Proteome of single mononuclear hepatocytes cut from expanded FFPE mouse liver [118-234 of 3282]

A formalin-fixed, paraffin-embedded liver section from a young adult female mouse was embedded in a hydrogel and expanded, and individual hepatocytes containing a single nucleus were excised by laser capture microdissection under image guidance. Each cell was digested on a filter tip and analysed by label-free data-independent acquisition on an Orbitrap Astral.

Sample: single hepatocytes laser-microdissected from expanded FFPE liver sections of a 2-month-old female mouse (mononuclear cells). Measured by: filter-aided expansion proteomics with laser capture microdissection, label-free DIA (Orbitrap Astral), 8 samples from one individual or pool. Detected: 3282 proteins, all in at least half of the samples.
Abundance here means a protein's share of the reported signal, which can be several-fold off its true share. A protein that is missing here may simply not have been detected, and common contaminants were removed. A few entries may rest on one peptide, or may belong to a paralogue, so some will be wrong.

Rank	Gene name	Protein	Amount (%)	Seen in
118	Rack1	Small ribosomal subunit protein RACK1	0.16	8/8
119	Ppa1	Inorganic pyrophosphatase	0.16	8/8
120	Dmgdh	Dimethylglycine dehydrogenase, mitochondrial	0.16	8/8
121	Slc27a2	Long-chain fatty acid transport protein 2	0.16	8/8
122	Hspe1	10 kDa heat shock protein, mitochondrial	0.16	8/8
123	Prdx5	Peroxiredoxin-5, mitochondrial	0.15	8/8
124	Sod1	Superoxide dismutase [Cu-Zn]	0.15	8/8
125	Rpl4	Large ribosomal subunit protein uL4	0.15	8/8
126	Cyp27a1	Sterol 26-hydroxylase, mitochondrial	0.15	8/8
127	Gpx1	Glutathione peroxidase 1	0.15	8/8
128	Fmo5	Flavin-containing monooxygenase 5	0.15	8/8
129	Cyb5r3	NADH-cytochrome b5 reductase 3	0.15	8/8
130	Acads	Short-chain specific acyl-CoA dehydrogenase, mitochondrial	0.15	8/8
131	Acsm1	Acyl-coenzyme A synthetase ACSM1, mitochondrial	0.15	8/8
132	Stard10	START domain-containing protein 10	0.15	8/8
133	Rps27a	Ubiquitin-ribosomal protein eS31 fusion protein	0.15	8/8
134	Rpl18	Large ribosomal subunit protein eL18	0.15	8/8
135	Hspa9	Stress-70 protein, mitochondrial	0.15	8/8
136	Atp5pb	ATP synthase peripheral stalk subunit b, mitochondrial	0.15	8/8
137	Qdpr	Dihydropteridine reductase	0.15	8/8
138	Calr	Calreticulin	0.15	8/8
139	Atp5f1c	ATP synthase F(1) complex subunit gamma, mitochondrial	0.14	8/8
140	Glyat	Glycine N-acyltransferase	0.14	8/8
141	Hsd17b4	Peroxisomal multifunctional enzyme type 2	0.14	8/8
142	Decr1	2,4-dienoyl-CoA reductase [(3E)-enoyl-CoA-producing], mitochondrial	0.14	8/8
143	Rpl10a	Large ribosomal subunit protein uL1	0.14	8/8
144	Rpl12	Large ribosomal subunit protein uL11	0.14	8/8
145	Rdh7	Retinol dehydrogenase 7	0.14	8/8
146	Tst	Thiosulfate sulfurtransferase	0.14	8/8
147	Sorbs1	Sorbin and SH3 domain-containing protein 1	0.14	8/8
148	H1-2	Histone H1.2	0.14	8/8
149	Eef2	Elongation factor 2	0.14	8/8
150	Mtco2	Cytochrome c oxidase subunit 2	0.14	8/8
151	Acadm	Medium-chain specific acyl-CoA dehydrogenase, mitochondrial	0.14	8/8
152	Rps4x	Small ribosomal subunit protein eS4	0.14	8/8
153	Acsf2	Medium-chain acyl-CoA ligase ACSF2, mitochondrial	0.13	8/8
154	Rps3	Small ribosomal subunit protein uS3	0.13	8/8
155	Ak2	Adenylate kinase 2, mitochondrial	0.13	8/8
156	Rpl14	Large ribosomal subunit protein eL14	0.13	8/8
157	Nme2	Nucleoside diphosphate kinase B	0.13	8/8
158	Aldh8a1	2-aminomuconic semialdehyde dehydrogenase	0.13	8/8
159	Phb2	Prohibitin-2	0.13	8/8
160	Atp5po	ATP synthase peripheral stalk subunit OSCP, mitochondrial	0.13	8/8
161	Gstt1	Glutathione S-transferase theta-1	0.13	8/8
162	Rpl7	Large ribosomal subunit protein uL30	0.13	8/8
163	Slc25a13	Electrogenic aspartate/glutamate antiporter SLC25A13, mitochondrial	0.13	8/8
164	Ndrg2	Protein NDRG2	0.13	8/8
165	Cth	Cystathionine gamma-lyase	0.13	8/8
166	Tpi1	Triosephosphate isomerase	0.13	8/8
167	Phb1	Prohibitin 1	0.13	8/8
168	Rps14	Small ribosomal subunit protein uS11	0.13	8/8
169	Pklr	Pyruvate kinase PKLR	0.13	8/8
170	Ndufa4	Cytochrome c oxidase subunit NDUFA4	0.12	8/8
171	Adh5	Alcohol dehydrogenase class-3	0.12	8/8
172	Cyp2c50	Cytochrome P450 2C50	0.12	8/8
173	Tubb4b	Tubulin beta-4B chain	0.12	8/8
174	Cox4i1	Cytochrome c oxidase subunit 4 isoform 1, mitochondrial	0.12	8/8
175	Hint1	Adenosine 5'-monophosphoramidase HINT1	0.12	8/8
176	Suclg1	Succinate--CoA ligase [ADP/GDP-forming] subunit alpha, mitochondrial	0.12	8/8
177	Akr1a1	Aldo-keto reductase family 1 member A1	0.12	8/8
178	Akr1c13	Aldo-keto reductase family 1 member C13	0.12	8/8
179	Acadl	Long-chain specific acyl-CoA dehydrogenase, mitochondrial	0.12	8/8
180	Rpl7a	Large ribosomal subunit protein eL8	0.12	8/8
181	Keg1	Glycine N-acyltransferase-like protein Keg1	0.12	8/8
182	Rpl22	Large ribosomal subunit protein eL22	0.12	8/8
183	Eif4a1	Eukaryotic initiation factor 4A-I	0.12	8/8
184	Rpl13a	Large ribosomal subunit protein uL13	0.12	8/8
185	Vcp	Transitional endoplasmic reticulum ATPase	0.12	8/8
186	H2bc7/H2bc14/H2bc3/…	Histone H2B type 1-F/J/L	0.11	8/8
187	Adk	Adenosine kinase	0.11	8/8
188	Hadha	Trifunctional enzyme subunit alpha, mitochondrial	0.11	8/8
189	Pfn1	Profilin-1	0.11	8/8
190	Rpl13	Large ribosomal subunit protein eL13	0.11	8/8
191	Abhd14b	Putative protein-lysine deacylase ABHD14B	0.11	8/8
192	Aldh9a1	4-trimethylaminobutyraldehyde dehydrogenase	0.11	8/8
193	Mthfd1	C-1-tetrahydrofolate synthase, cytoplasmic	0.11	8/8
194	Cs	Citrate synthase, mitochondrial	0.11	8/8
195	Aco2	Aconitate hydratase, mitochondrial	0.11	8/8
196	Urah	5-hydroxyisourate hydrolase	0.11	8/8
197	Alb	Albumin	0.11	8/8
198	Dlst	Dihydrolipoyllysine-residue succinyltransferase component of 2-oxoglutarate dehydrogenase complex, mitochondrial	0.11	8/8
199	Etfdh	Electron transfer flavoprotein-ubiquinone oxidoreductase, mitochondrial	0.11	8/8
200	Gpt	Alanine aminotransferase 1	0.11	8/8
201	Ywhag	14-3-3 protein gamma	0.11	8/8
202	Dpys	Dihydropyrimidinase	0.1	8/8
203	Rpsa	Small ribosomal subunit protein uS2	0.1	8/8
204	Afg2a	ATPase family gene 2 protein homolog A	0.1	7/8
205	Bdh1	D-beta-hydroxybutyrate dehydrogenase, mitochondrial	0.1	8/8
206	Nudt7	Peroxisomal coenzyme A diphosphatase NUDT7	0.1	8/8
207	Etfa	Electron transfer flavoprotein subunit alpha, mitochondrial	0.1	8/8
208	Sec14l2	SEC14-like protein 2	0.1	8/8
209	Akr1d1	Aldo-keto reductase family 1 member D1	0.1	8/8
210	Cyp2c70	Cytochrome P450 2C70	0.1	8/8
211	Cycs	Cytochrome c, somatic	0.1	8/8
212	Rps18	Small ribosomal subunit protein uS13	0.099	8/8
213	H1-4	Histone H1.4	0.099	8/8
214	Rps13	Small ribosomal subunit protein uS15	0.098	8/8
215	Rps25	Small ribosomal subunit protein eS25	0.098	8/8
216	Esd	S-formylglutathione hydrolase	0.098	8/8
217	Aox3	Aldehyde oxidase 3	0.097	8/8
218	Aadac	Arylacetamide deacetylase	0.097	8/8
219	Cyp1a2	Cytochrome P450 1A2	0.095	8/8
220	Rpl8	Large ribosomal subunit protein uL2	0.095	8/8
221	Plec	Plectin	0.095	8/8
222	Gpd1	Glycerol-3-phosphate dehydrogenase [NAD(+)], cytoplasmic	0.094	8/8
223	Spr	Sepiapterin reductase	0.094	8/8
224	Pgrmc1	Membrane-associated progesterone receptor component 1	0.094	8/8
225	Shmt1	Serine hydroxymethyltransferase, cytosolic	0.093	8/8
226	Pecr	Peroxisomal trans-2-enoyl-CoA reductase	0.093	8/8
227	Sdha	Succinate dehydrogenase [ubiquinone] flavoprotein subunit, mitochondrial	0.093	8/8
228	Pbld1	Phenazine biosynthesis-like domain-containing protein 1	0.093	8/8
229	Comt	Catechol O-methyltransferase	0.093	8/8
230	Rab14	Ras-related protein Rab-14	0.091	8/8
231	Pgm1	Phosphoglucomutase-1	0.091	8/8
232	Hsd17b10	3-hydroxyacyl-CoA dehydrogenase type-2	0.09	8/8
233	Acaa1b	3-ketoacyl-CoA thiolase B, peroxisomal	0.09	8/8
234	Ivd	Isovaleryl-CoA dehydrogenase, mitochondrial	0.089	8/8